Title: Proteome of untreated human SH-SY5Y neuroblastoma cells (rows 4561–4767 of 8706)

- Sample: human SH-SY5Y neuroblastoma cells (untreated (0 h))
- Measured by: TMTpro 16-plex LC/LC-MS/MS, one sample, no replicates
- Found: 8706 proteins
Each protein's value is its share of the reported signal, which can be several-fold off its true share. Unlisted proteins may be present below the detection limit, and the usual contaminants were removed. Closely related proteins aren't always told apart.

TMEM126A: 22 ppm; SMCR8: 22 ppm; DNA2: 22 ppm; ICA1: 22 ppm; NANS: 22 ppm; CNOT4: 22 ppm; SCAPER: 22 ppm; OBSL1: 22 ppm; SORBS2: 22 ppm; MEX3D: 22 ppm; CIAO3: 22 ppm; RAP2A: 22 ppm; ZBTB21: 22 ppm; PNMA2: 22 ppm; SPTY2D1: 22 ppm; LCORL: 22 ppm; CYTH1: 22 ppm; MCM10: 22 ppm; RB1CC1: 22 ppm; LIN7A: 22 ppm; SMPD3: 22 ppm; ATP9A: 22 ppm; RASA4: 22 ppm; KLHL7: 22 ppm; SMNDC1: 22 ppm; EIPR1: 22 ppm; CEP152: 22 ppm.
EIF4E2_233421126_229aa: 22 ppm; CNNM4: 22 ppm; POGK: 22 ppm; TRAF2: 22 ppm; cDNA FLJ42804 fis, clone BRCAN2002856, highly similar to AMYLOID BETA A4 PROTEIN-BINDING FAMILY A MEMBER 2 (Q6ZVB1): 22 ppm; FLJ00169: 22 ppm; ARHGEF10L: 22 ppm; PAK1: 22 ppm; TBC1D8: 22 ppm; MYO5B: 22 ppm; EGFR: 22 ppm; SLC25A26: 22 ppm; ALDH4A1: 22 ppm; LRRC4B: 22 ppm; SDHA: 22 ppm; SNX17: 22 ppm; TSC22D1: 22 ppm; C2orf49: 22 ppm; BRCA1: 22 ppm; CPAP: 22 ppm; SCLY: 22 ppm; RYR2: 22 ppm; GKAP1: 22 ppm; CACNG8: 22 ppm; WIPF1: 22 ppm; GTF2IRD1: 22 ppm; SNRPD1: 22 ppm.
ATP7A: 22 ppm; APLP2: 22 ppm; FGD4: 22 ppm; FKRP: 22 ppm; PTBP2: 22 ppm; DSN1: 22 ppm; NEDD4L: 22 ppm; HEMK2: 22 ppm; RANBP9: 22 ppm; RFT1: 22 ppm; HDAC9: 21 ppm; CENPH: 21 ppm; PRMT6: 21 ppm; HAT1: 21 ppm; CHMP3: 21 ppm; ALKBH4: 21 ppm; ZFYVE1: 21 ppm; TRAPPC6B: 21 ppm; APPL2: 21 ppm; MICALL1: 21 ppm; POLR2M: 21 ppm; WDR11: 21 ppm; RUSF1: 21 ppm; RCCD1: 21 ppm; ZSWIM8: 21 ppm; ANKRD11: 21 ppm; ACTR5: 21 ppm.
GPATCH11: 21 ppm; LSG1: 21 ppm; KIF16B: 21 ppm; DOT1L: 21 ppm; NRF1: 21 ppm; IQGAP2: 21 ppm; CIC: 21 ppm; VSNL1: 21 ppm; TBX2: 21 ppm; TTBK1: 21 ppm; GCH1: 21 ppm; ITGA2: 21 ppm; ORC4: 21 ppm; CEP290: 21 ppm; RIOK1: 21 ppm; ACAD11: 21 ppm; ZNF451: 21 ppm; TOX: 21 ppm; ETS1: 21 ppm; DSN1_35402102_374aa: 21 ppm; ANKIB1: 21 ppm; SPDL1: 21 ppm; ACAA1: 21 ppm; STUB1: 21 ppm; MED23: 21 ppm; ZNF806: 21 ppm; HIRA: 21 ppm.
RIC8B: 21 ppm; ASPSCR1: 21 ppm; PKD1: 21 ppm; BABAM2: 21 ppm; PNPLA6: 21 ppm; CHDH: 21 ppm; GSTZ1: 21 ppm; MTHFSD: 21 ppm; TRAM1: 21 ppm; METTL3: 21 ppm; DNAJC5: 21 ppm; SURF4: 21 ppm; RPH3A: 21 ppm; ZNF85: 21 ppm; ZFYVE19: 21 ppm; MYH6: 21 ppm; Calcium/calmodulin-dependent protein kinase (B7Z2B0): 21 ppm; VAT1L: 21 ppm; ADAM22: 21 ppm; CHMP2B: 21 ppm; DPP9: 21 ppm; RRAGD: 21 ppm; UBAC2: 21 ppm; XPO6: 21 ppm; LOC402478: 21 ppm; ALKBH2: 21 ppm; Toll-like receptor 9 (H0Y858): 21 ppm.
NDUFA5: 21 ppm; FILIP1: 21 ppm; TBC1D15: 21 ppm; RELL2: 21 ppm; TAX1BP1: 21 ppm; USP13: 21 ppm; ETV6: 21 ppm; CEP135: 21 ppm; ADAM17: 21 ppm; CUEDC2: 21 ppm; AACS: 21 ppm; CEP97: 21 ppm; PTK2B: 21 ppm; MBD1: 21 ppm; MIER3: 21 ppm; ITCH: 21 ppm; SSU72: 21 ppm; RAVER2: 21 ppm; PCOLCE: 21 ppm; PPP1R14A: 21 ppm; CHD9: 21 ppm; Deoxyhypusine synthase (A0A3B3IU31): 21 ppm; TEX264: 21 ppm; GPKOW: 21 ppm; RING1: 21 ppm; CLCN7: 21 ppm; RAP2C: 21 ppm.
CYTH3: 21 ppm; POLR3F: 21 ppm; EPN1: 21 ppm; ACBD6: 21 ppm; MAFK: 21 ppm; PDE4DIP: 21 ppm; DENND4C: 21 ppm; ADSL: 21 ppm; E4F1: 21 ppm; UCHL3: 21 ppm; INTS15: 21 ppm; ACSF2: 21 ppm; NR2F1: 21 ppm; POT1: 21 ppm; EBF1: 21 ppm; SASS6: 21 ppm; RIMOC1: 21 ppm; FRYL: 21 ppm; KIF1C: 21 ppm; AGGF1: 21 ppm; FAM234A: 21 ppm; RNF114: 21 ppm; EPB41L5: 21 ppm; PIGS: 21 ppm; PVR: 21 ppm; TNRC6B: 21 ppm; BCCIP: 21 ppm.
TMEM35A: 20 ppm; SETD1B: 20 ppm; PDLIM4: 20 ppm; DIP2C: 20 ppm; NUDT16: 20 ppm; TRAF5: 20 ppm; KRAS: 20 ppm; VIPAS39: 20 ppm; FBH1: 20 ppm; L3MBTL3: 20 ppm; TMEM63B: 20 ppm; ARMC10: 20 ppm; PLGRKT: 20 ppm; TATDN3: 20 ppm; DOM3Z: 20 ppm; ASB6: 20 ppm; MAVS: 20 ppm; RALGAPA1: 20 ppm.